## Apolipoprotein B (APOB) in Oryctolagus cuniculus

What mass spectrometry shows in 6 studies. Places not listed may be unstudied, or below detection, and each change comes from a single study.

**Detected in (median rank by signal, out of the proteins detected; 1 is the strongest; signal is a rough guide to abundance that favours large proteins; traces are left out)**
  liver (Oryctolagus cuniculus with Rabbit haemorrhagic disease virus); rank 540 of 1200 (1 study)
  liver; rank 620 of 970 (2 studies, 520 to 720)
  heart left ventricle; rank 1600 of 4300 (1 study)

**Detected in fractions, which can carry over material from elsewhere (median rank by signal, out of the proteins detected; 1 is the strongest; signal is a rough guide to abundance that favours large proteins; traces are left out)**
  blood serum, depleted of abundant proteins; rank 28 of 310 (1 study)
  blood serum, depleted of abundant proteins (Oryctolagus cuniculus with Schistosoma japonicum); rank 31 of 280 (1 study)

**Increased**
  serum of New Zealand rabbits depleted of albumin and IgG | 6 weeks after Schistosoma japonicum infection vs before infection | 2.3× (n=3, technical repeats)

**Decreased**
  liver of New Zealand white rabbits | RHDV infection (32 h) vs uninfected | 1.6× (n=3)

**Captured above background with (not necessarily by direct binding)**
  anti-DHFR immunoprecipitates from rabbit reticulocyte lysate containing in vitro synthesized DHFR | Atp5 presequence-DHFR pull-down vs DHFR alone | quantified only in Atp5-DHFR (n=3)